Protein ELYS (AHCTF1) in Homo sapiens (entries 1 to 284 of 853)

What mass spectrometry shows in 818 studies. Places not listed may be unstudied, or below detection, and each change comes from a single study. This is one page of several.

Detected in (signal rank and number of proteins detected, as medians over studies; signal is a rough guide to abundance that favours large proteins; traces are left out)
* RC-K8 cells [rank 230 of 7800 (1 study)]
* D283 Med cells [rank 270 of 9600 (1 study)]
* cervical squamous cell carcinoma cells [rank 260 of 6300 (1 study)]
* MEL202 R625G-DEG cells [rank 310 of 7900 (1 study)]
* fibroblasts (Homo sapiens with Human betaherpesvirus 5) [rank 320 of 6900 (1 study)]
* NCI-H929 cells [rank 360 of 8500 (1 study)]
* ovarian clear cell carcinoma cells [rank 330 of 6100 (1 study)]
* NALM-6 cells [rank 420 of 8100 (1 study)]
* cultured breast cell line [rank 390 of 6900 (1 study)]
* JJN-3 cells [rank 450 of 8400 (1 study)]
* iPSC-derived neural cells [rank 460 of 8300 (1 study)]
* Huh7 cells (Homo sapiens with MERS coronavirus) [rank 440 of 6900 (1 study)]
* SNU-C5 cells (Homo sapiens with Escherichia coli) [rank 520 of 9100 (1 study)]
* 1BR3-hTERT cells [rank 480 of 7400 (1 study)]
* THP-1 macrophages (Homo sapiens with Vaccinia virus) [rank 480 of 7200 (1 study)]
* LM2 cells [rank 490 of 7400 (1 study)]
* KBM-7 cells [rank 540 of 7500 (1 study)]
* NCI-H1568 cells [rank 520 of 7200 (1 study)]
* OCI-Ly1 cells [rank 570 of 7900 (1 study)]
* HEK293 Flp-In cells [rank 590 of 8400 (1 study)]
* SNU-C5 cells [rank 580 of 8000 (1 study)]
* HFFF-TERT fibroblasts (Homo sapiens with Human betaherpesvirus 5) [rank 550 of 7000 (2 studies, 390 to 710)]
* MDA-MB-231-LM2 cells [rank 490 of 5600 (1 study)]
* iPSC-derived neuronal cells [rank 600 of 7600 (1 study)]
* BT-20 cells [rank 620 of 8100 (1 study)]
* urothelial cells (Homo sapiens with BK polyomavirus) [rank 600 of 7500 (1 study)]
* HaCaT cells (Homo sapiens with Human alphaherpesvirus 1) [rank 550 of 5800 (1 study)]
* MD55A3 cells [rank 650 of 7700 (1 study)]
* fibroblasts (Homo sapiens with Murine respirovirus) [rank 630 of 7300 (1 study)]
* TIG-3 cells [rank 620 of 6700 (1 study)]
* urothelial cells [rank 660 of 7500 (1 study)]
* embryoid bodies [rank 650 of 7200 (1 study)]
* A549-hACE2 cells [rank 640 of 6700 (1 study)]
* cancer cell lines [rank 660 of 6900 (2 studies, 380 to 930)]
* A549-hACE2 cells (Homo sapiens with Severe acute respiratory syndrome coronavirus 2) [rank 650 of 6700 (1 study)]
* fibroblasts [rank 690 of 7300 (3 studies, 630 to 1500)]
* HAP1 cells [rank 690 of 7100 (10 studies, middle half 520 to 1900)]
* EBC-1 cells [rank 710 of 7100 (1 study)]
* SU.86.86 cells [rank 760 of 7900 (1 study)]
* N/TERT-1 keratinocytes [rank 710 of 6900 (1 study)]
* K029A cells [rank 710 of 6600 (1 study)]
* KYSE-270 cells [rank 800 of 8300 (1 study)]
* renal proximal tubular epithelial cells (Homo sapiens with BK polyomavirus) [rank 790 of 7500 (1 study)]
* Hep3B2.1-7 cells [rank 740 of 6600 (1 study)]
* COR-L24 cells [rank 850 of 8500 (1 study)]
* renal proximal tubular epithelial cells [rank 810 of 7500 (1 study)]
* ARPE-19 cells [rank 850 of 8300 (1 study)]
* giant cell tumor of bone cells [rank 790 of 7000 (1 study)]
* LPS141 cells [rank 770 of 6600 (1 study)]
* 1321N1 cells [rank 1000 of 11000 (1 study)]
* SNU-423 cells [rank 800 of 6600 (1 study)]
* HT-1080 cells [rank 910 of 8200 (3 studies, 710 to 2000)]
* bone marrow mesenchymal stem cells [rank 860 of 7100 (1 study)]
* T-ALL cells [rank 910 of 7500 (1 study)]
* embryonic stem cells [rank 890 of 7100 (6 studies, 500 to 3100)]
* osteosarcoma cells [rank 900 of 7100 (1 study)]
* HFFF2 cells (Homo sapiens with Human betaherpesvirus 5) [rank 890 of 6800 (1 study)]
* adipose-derived stem cells [rank 600 of 3100 (1 study)]
* TT cells [rank 1000 of 8100 (1 study)]
* BT-549 cells [rank 960 of 7200 (2 studies, 710 to 1200)]
* SK-N-BE(2) cells [rank 850 of 5600 (1 study)]
* GP2d cells [rank 920 of 6200 (1 study)]
* HCCLM3 cells [rank 890 of 5800 (1 study)]
* tumor [rank 930 of 6200 (1 study)]
* soleus muscle [rank 900 of 5800 (1 study)]
* testis [rank 920 of 5700 (1 study)]
* MCF7 and T47D cells [rank 1000 of 7400 (1 study)]
* prostate tumor orthograft (Homo sapiens with Mus musculus) [rank 670 of 3000 (1 study)]
* SCC13 cells [rank 820 of 4400 (1 study)]
* Huh7 cells (Homo sapiens with SARS coronavirus) [rank 1000 of 6500 (1 study)]
* HL-60 cells [rank 960 of 5700 (3 studies, 730 to 1400)]
* fibroblasts (Homo sapiens with human cytomegalovirus) [rank 1000 of 6600 (1 study)]
* SK-N-BE(2) cells (Homo sapiens with Human alphaherpesvirus 3) [rank 970 of 5600 (1 study)]
* A549 cells (Homo sapiens with Simian adenovirus Y25 with Severe acute respiratory syndrome coronavirus 2) [rank 1000 of 6400 (1 study)]
* dentate gyrus [rank 910 of 4900 (1 study)]
* LS180 cells [rank 1400 of 11000 (1 study)]
* BJ-5ta cells [rank 1100 of 6400 (1 study)]
* UM-UC-3 cells [rank 950 of 5200 (1 study)]
* trophectoderm-like cells [rank 1300 of 8600 (1 study)]
* Ishikawa cells [rank 1100 of 6800 (1 study)]
* LM3 cells [rank 990 of 5300 (1 study)]
* OCI-AML2 cells [rank 1000 of 5200 (2 studies, 740 to 1300)]
* LS1034 cells [rank 1200 of 7900 (1 study)]
* C-28/I2 cells [rank 870 of 3800 (1 study)]
* osteoblasts [rank 1200 of 7100 (1 study)]
* HFFF-TERT fibroblasts (Homo sapiens with Vaccinia virus) [rank 1200 of 6900 (2 studies, 420 to 2000)]
* B cells [rank 1000 of 4900 (2 studies, 360 to 1700)]
* MDA-MB-468 cells [rank 1100 of 6200 (4 studies, 560 to 1300)]
* HFFF-TERT fibroblasts [rank 1200 of 6900 (2 studies, 410 to 2100)]
* urothelial tumoroids [rank 940 of 3800 (1 study)]
* HLE-B3 cells [rank 1000 of 4600 (1 study)]
* Patu-T cells [rank 810 of 2800 (1 study)]
* MIA PaCa-2 cells [rank 1200 of 6100 (8 studies, middle half 670 to 1800)]
* cultured cancer cells [rank 1400 of 8300 (1 study)]
* OV231 cells [rank 1300 of 7200 (1 study)]
* brain organoids (Homo sapiens with Oropouche virus) [rank 1100 of 5200 (1 study)]
* HK-2 cells (Homo sapiens with Severe acute respiratory syndrome coronavirus 2) [rank 1000 of 4300 (1 study)]
* Panc 10.05 cells [rank 1200 of 5500 (1 study)]
* foreskin fibroblasts [rank 1400 of 7200 (1 study)]
* pancreatic cancer cells [rank 1300 of 6300 (3 studies, 440 to 2400)]
* Flp-In T-REx 293 cells [rank 1500 of 8300 (1 study)]
* SK-BR-3 cells [rank 1200 of 5700 (2 studies, 690 to 1800)]
* A549 cells (Homo sapiens with Human adenovirus C serotype 5) [rank 1200 of 5600 (1 study)]
* LNCaP AI cells [rank 1400 of 6700 (1 study)]
* OCI-AML3 cells [rank 1200 of 5200 (2 studies, 1000 to 1400)]
* RS4;11 cells [rank 1300 of 5800 (1 study)]
* A1847 cells [rank 1100 of 4400 (1 study)]
* Merkel cell carcinoma xenograft tumor (Homo sapiens with Mus musculus) [rank 1700 of 11000 (1 study)]
* OMM2.3 cells [rank 980 of 3300 (1 study)]
* tumor pericytes [rank 1300 of 5600 (1 study)]
* KG-1 cells [rank 1300 of 6000 (1 study)]
* HaCaT cells [rank 1500 of 7100 (4 studies, 500 to 2600)]
* lymphoma cell lines [rank 1700 of 9100 (1 study)]
* kidney organoids [rank 1100 of 4200 (1 study)]
* UT-7 cells [rank 1300 of 5900 (1 study)]
* SIG-M5 cells [rank 1300 of 5800 (1 study)]
* gastric cancer cell lines [rank 1500 of 7500 (1 study)]
* OCI-AML5 cells [rank 1400 of 5900 (1 study)]
* iPSC-derived cardiac cells [rank 1500 of 6800 (1 study)]
* NB1 cells [rank 1600 of 8300 (2 studies, 740 to 2500)]
* colon cancer cells [rank 1400 of 6100 (1 study)]
* lentoid bodies [rank 1700 of 8700 (1 study)]
* HCT116 cells [rank 1400 of 5700 (28 studies, middle half 1100 to 2000)]
* 293T cells (Homo sapiens with Severe acute respiratory syndrome coronavirus 2) [rank 1600 of 7600 (1 study)]
* HD-MB03 cells [rank 1200 of 4300 (2 studies, 930 to 1500)]
* colorectal cancer organoids [rank 1500 of 6300 (2 studies, 480 to 2500)]
* SKOV3-IP1 cells [rank 1500 of 6300 (1 study)]
* SKM-1 cells [rank 1400 of 6000 (1 study)]
* urothelial tumor cells [rank 1100 of 3700 (1 study)]
* naive pluripotent stem cells [rank 1200 of 4300 (1 study)]
* TEX cells [rank 1500 of 6800 (1 study)]
* KCNR cells [rank 1800 of 8700 (1 study)]
* CD4+ T cells [rank 1700 of 7700 (2 studies, 740 to 2600)]
* HFFF2 cells [rank 1600 of 6700 (1 study)]
* glioma stem cells [rank 1600 of 7000 (3 studies, 790 to 2100)]
* induced pluripotent stem cells [rank 1600 of 7300 (17 studies, middle half 1200 to 2100)]
* CD34+ hematopoietic stem/progenitor cells [rank 1600 of 7000 (1 study)]
* proximal tubular epithelial cells [rank 1500 of 6400 (1 study)]
* Huh7 cells (Homo sapiens with Severe acute respiratory syndrome coronavirus 2) [rank 1500 of 5900 (2 studies, 1100 to 1900)]
* breast [rank 1500 of 5900 (1 study)]
* THP-1 cells (Homo sapiens with Semliki Forest virus) [rank 1400 of 4900 (1 study)]
* 451Lu cells [rank 1200 of 4000 (1 study)]
* HSMM-C3 cells [rank 1200 of 4100 (1 study)]
* Hs 578T cells [rank 1500 of 5600 (2 studies, 720 to 2200)]
* SiHa cells (Homo sapiens with Human papillomavirus type 16) [rank 1200 of 3900 (1 study)]
* 22Rv1 cells [rank 1500 of 5600 (6 studies, 580 to 3600)]
* OE33 cells [rank 1500 of 5500 (1 study)]
* iPSC-derived retinal pigment epithelium [rank 1700 of 7600 (1 study)]
* Flp-In 293 cells [rank 1700 of 7700 (1 study)]
* ML-2 cells [rank 1500 of 5800 (1 study)]
* Kasumi-1 cells [rank 1300 of 4500 (3 studies, 1000 to 1500)]
* BeWo b30 cells [rank 1300 of 4000 (1 study)]
* SET-2 cells [rank 1500 of 5900 (1 study)]
* bone marrow plasma cells [rank 1300 of 4400 (2 studies, 840 to 1800)]
* MM6 cells [rank 1500 of 5900 (1 study)]
* PLB-985 cells [rank 1500 of 5900 (1 study)]
* H4 cells [rank 1400 of 5100 (1 study)]
* SUM159PT cells [rank 1500 of 5600 (5 studies, 630 to 3100)]
* SK-MEL-28 cells [rank 1700 of 7000 (2 studies, 1600 to 1800)]
* MRC-5 cells (Homo sapiens with Simian adenovirus Y25 with Severe acute respiratory syndrome coronavirus 2) [rank 1600 of 5900 (1 study)]
* HEL92.1.7 cells [rank 1500 of 5800 (1 study)]
* kidney tubular epithelial cells [rank 1900 of 9200 (1 study)]
* THP-1 cells [rank 1400 of 5000 (16 studies, middle half 1200 to 1900)]
* RH36 cells [rank 1300 of 4300 (1 study)]
* PL-21 cells [rank 1600 of 5700 (1 study)]
* low-grade serous ovarian cancer cells [rank 1200 of 3400 (1 study)]
* KM12 cells [rank 1500 of 5500 (2 studies, 1300 to 1700)]
* SK-MEL-239 cells [rank 1400 of 4700 (1 study)]
* ME-1 cells [rank 1600 of 5800 (1 study)]
* ERα-CALUX cells [rank 1400 of 4700 (1 study)]
* luminal progenitor cells [rank 1600 of 5800 (1 study)]
* MDA-MB-231 cells [rank 1500 of 5000 (26 studies, middle half 1100 to 2200)]
* PEO1 cells [rank 1700 of 6300 (1 study)]
* MOLM-13 cells [rank 1800 of 7600 (2 studies, 1400 to 2300)]
* T24 cells [rank 1900 of 7700 (2 studies, 1000 to 2700)]
* SEM cells [rank 1900 of 8100 (1 study)]
* RKO cells [rank 1600 of 5600 (8 studies, middle half 750 to 2200)]
* HPAC cells [rank 1700 of 6100 (1 study)]
* EOL-1 cells [rank 1600 of 5900 (1 study)]
* MAST109 cells [rank 2000 of 8700 (1 study)]
* SW480 and SW620 cells [rank 1300 of 3700 (1 study)]
* SH-SY5Y cells [rank 1900 of 8000 (10 studies, middle half 1500 to 2300)]
* HT-29 cells [rank 1900 of 7500 (5 studies, 580 to 2600)]
* KG-1a cells [rank 1700 of 6000 (1 study)]
* retinal pigment epithelium [rank 1800 of 7100 (1 study)]
* MCF10A cells [rank 1800 of 6800 (6 studies, 400 to 2700)]
* CHP-212 cells [rank 960 of 1900 (1 study)]
* MDA-MB-435 cells [rank 990 of 2000 (1 study)]
* peripheral blood mononuclear cells [rank 1700 of 6100 (4 studies, 1000 to 4400)]
* Mono-Mac-6 cells [rank 1700 of 6000 (1 study)]
* kidney tubulointerstitium [rank 1800 of 6800 (1 study)]
* HFFF-TERT fibroblasts (Homo sapiens with human cytomegalovirus) [rank 1700 of 5800 (1 study)]
* BE(2)-C cells [rank 1600 of 5400 (2 studies, 610 to 2700)]
* stem cell-derived cerebral organoids [rank 1700 of 5600 (1 study)]
* U937 cells [rank 1600 of 5400 (6 studies, 830 to 2500)]
* SD-1 cells [rank 1700 of 5700 (1 study)]
* mesangial cells [rank 1900 of 6800 (1 study)]
* A549 cells (Homo sapiens with Influenza B virus) [rank 1700 of 5300 (1 study)]
* PNT1A cells [rank 1600 of 5300 (1 study)]
* pelvis bone marrow [rank 1700 of 5500 (1 study)]
* Caco-2 cells (Homo sapiens with Severe acute respiratory syndrome coronavirus 2) [rank 1600 of 5100 (4 studies, 1400 to 2800)]
* iPSC-derived cardioids [rank 1500 of 4600 (1 study)]
* vertebra bone marrow [rank 1700 of 5400 (1 study)]
* Calu-3 cells [rank 2000 of 7400 (2 studies, 1100 to 2900)]
* HBLAK cells [rank 1100 of 2400 (1 study)]
* liver sinusoidal endothelial cells [rank 1900 of 6800 (1 study)]
* patient-derived glioblastoma cells [rank 1500 of 4100 (1 study)]
* 293T cells [rank 1700 of 5400 (2 studies, 1600 to 1800)]
* SK-N-SH cells (Homo sapiens with Severe acute respiratory syndrome coronavirus 2) [rank 1600 of 4600 (1 study)]
* A549 cells (Homo sapiens with Influenza A virus) [rank 2000 of 7100 (4 studies, 1100 to 3500)]
* PSN1 cells [rank 2200 of 8900 (1 study)]
* Mast97 cells [rank 2200 of 8700 (1 study)]
* A2780 cells [rank 2000 of 7300 (3 studies, 1800 to 3500)]
* hTERT RPE-1 cells [rank 2100 of 7800 (2 studies, 880 to 3300)]
* Calu-3 cells (Homo sapiens with Severe acute respiratory syndrome coronavirus 2) [rank 2000 of 7400 (4 studies, 560 to 2900)]
* A673 cells [rank 1800 of 5900 (2 studies, 1400 to 2200)]
* peripheral blood AML blasts [rank 1800 of 5500 (1 study)]
* A-498 cells [rank 2000 of 7400 (1 study)]
* LNCaP cells [rank 1800 of 6000 (7 studies, 650 to 4100)]
* Burkitt lymphoma tumor [rank 1700 of 4900 (1 study)]
* Huh7 cells [rank 2100 of 7400 (9 studies, middle half 1400 to 2400)]
* VL-17A cells [rank 1900 of 6100 (1 study)]
* SF188 cells [rank 1300 of 2800 (1 study)]
* CuFi-5 cells [rank 1500 of 3700 (1 study)]
* acute myeloid leukemia cells [rank 1600 of 4300 (1 study)]
* CD8+ CAR-T cells [rank 2000 of 6400 (1 study)]
* peripheral blood leukocytes [rank 1600 of 4100 (1 study)]
* KMS-34 cells [rank 1700 of 4700 (1 study)]
* MRC-5 cells [rank 1700 of 4700 (2 studies, 1600 to 1700)]
* T47D cells [rank 1900 of 5700 (4 studies, 700 to 3100)]
* HFF-1 cells (Homo sapiens with Human betaherpesvirus 5) [rank 1800 of 5100 (1 study)]
* MCF7 cells [rank 2000 of 6600 (15 studies, middle half 1300 to 2700)]
* A549 cells [rank 2000 of 6400 (23 studies, middle half 1300 to 2700)]
* skin tumor [rank 2000 of 6500 (1 study)]
* SW1990 cells [rank 2100 of 7000 (1 study)]
* RD cells [rank 2200 of 7700 (2 studies, 1700 to 2700)]
* 143B cells [rank 1700 of 4500 (1 study)]
* NCI-H660 cells [rank 2500 of 9500 (1 study)]
* HFF-1 cells [rank 1900 of 5400 (3 studies, 1800 to 3300)]
* K562 cells [rank 2000 of 6200 (19 studies, middle half 1500 to 2400)]
* dermal microvascular endothelial cells [rank 2100 of 6700 (2 studies, 1400 to 2800)]
* NB4 cells [rank 1800 of 4900 (2 studies, 1300 to 2300)]
* A549 cells (Homo sapiens with Severe acute respiratory syndrome coronavirus 2) [rank 2000 of 6000 (2 studies, 1900 to 2000)]
* HMC3 cells [rank 2300 of 8100 (2 studies, 2000 to 2600)]
* HPAF-II cells [rank 1800 of 4900 (1 study)]
* U-87 MG cells [rank 2300 of 7900 (2 studies, 1700 to 2900)]
* pancreatic neuroendocrine neoplasm [rank 2200 of 7000 (1 study)]
* colorectal adenoma [rank 2000 of 6300 (2 studies, 1400 to 2700)]
* OVCAR-3 cells [rank 2400 of 8700 (2 studies, 1800 to 3000)]
* U2OS cells [rank 2100 of 6500 (14 studies, middle half 1200 to 2600)]
* Caco-2 cells [rank 2000 of 6000 (4 studies, 1400 to 2800)]
* U1 cells (Homo sapiens with Human immunodeficiency virus 1) [rank 2100 of 6400 (1 study)]
* PC-3 and PC-3M cells [rank 1300 of 2600 (1 study)]
* OKF6/TERT1 cells [rank 1700 of 4100 (1 study)]
* DKFZ-BT66 cells [rank 2000 of 5700 (1 study)]
* AsPC-1 cells [rank 2200 of 6700 (1 study)]
* OVCAR-8 cells [rank 2100 of 6300 (2 studies, 720 to 3500)]
* glioblastoma cells [rank 2500 of 8700 (2 studies, 1200 to 3700)]
* HPNE cells [rank 1900 of 4900 (1 study)]
* spleen [rank 1500 of 3200 (1 study)]
* skull bone marrow [rank 1800 of 4300 (1 study)]
* MV4-11 cells [rank 2100 of 6300 (6 studies, 1400 to 3600)]
* Capan-2 cells [rank 1900 of 4900 (1 study)]
* A375 cells [rank 2100 of 6000 (13 studies, middle half 1600 to 2700)]
* mammary xenograft tumor (Homo sapiens with Mus musculus) [rank 2400 of 8100 (1 study)]
* A549-ACE2 cells [rank 2000 of 5700 (3 studies, 820 to 3500)]
* iPSC-derived microglia [rank 2200 of 6500 (1 study)]
* mesenchymal stem cells [rank 2200 of 6900 (2 studies, 2000 to 2400)]
* iPSC-derived cardiomyocytes [rank 2100 of 6400 (4 studies, 1100 to 4500)]
* peripheral blood leukemia cells [rank 2000 of 5600 (3 studies, 1700 to 2200)]
* monocytes [rank 1700 of 3900 (1 study)]
* blood neutrophils [rank 1800 of 4700 (2 studies, 1500 to 2200)]
* hESC-derived organoids [rank 2300 of 7200 (1 study)]
* synovial membrane [rank 2300 of 7000 (1 study)]
* medulloblastoma tumor [rank 2500 of 8300 (1 study)]
* skeletal muscle fibers [rank 1500 of 2800 (2 studies, 770 to 2200)]
* DKFZ-BT40 cells [rank 2100 of 5600 (1 study)]
* SaOS-2 cells [rank 2300 of 7000 (1 study)]
* prostate cancer cells [rank 2500 of 8400 (2 studies, 1700 to 3300)]
* Ewing sarcoma xenograft tumors (Homo sapiens with Mus musculus) [rank 2100 of 5600 (1 study)]
* A549-ACE2 cells (Homo sapiens with Severe acute respiratory syndrome coronavirus 2) [rank 2100 of 5700 (3 studies, 800 to 3500)]
* induced neurons [rank 2400 of 7600 (3 studies, 1100 to 3200)]
* DLD-1 cells [rank 2300 of 6600 (5 studies, 890 to 3500)]
* MM.1S cells [rank 2100 of 5600 (8 studies, middle half 1600 to 2600)]